Chlamydomonas reinhardtii CHLRE_06g275100v5 (RRM domain-containing protein)

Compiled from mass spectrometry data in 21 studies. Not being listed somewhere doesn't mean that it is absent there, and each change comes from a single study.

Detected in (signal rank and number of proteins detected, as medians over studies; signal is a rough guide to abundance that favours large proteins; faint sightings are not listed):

  cultured cells — #380 of 2600 (17 studies, middle half 290 to 510)

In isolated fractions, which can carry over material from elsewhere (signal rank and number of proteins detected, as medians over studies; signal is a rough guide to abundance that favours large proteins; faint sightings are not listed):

  cultured cells, membranes — #140 of 1800 (1 study)
  culture medium — #120 of 450 (1 study)
  cultured cells, extracellular vesicles — #240 of 1400 (1 study)
  cultured cells, thylakoids — #310 of 2200 (1 study)

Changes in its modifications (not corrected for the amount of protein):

  S357 phosphorylation (CHLRE_06g275100v5): Chlamydomonas reinhardtii cells grown photoautotrophically in TP medium (strains CC-124, CC-125 and CC-4375 IFT46::YFP) | high light for 24 h vs normal light | 5.2× lower (n=12)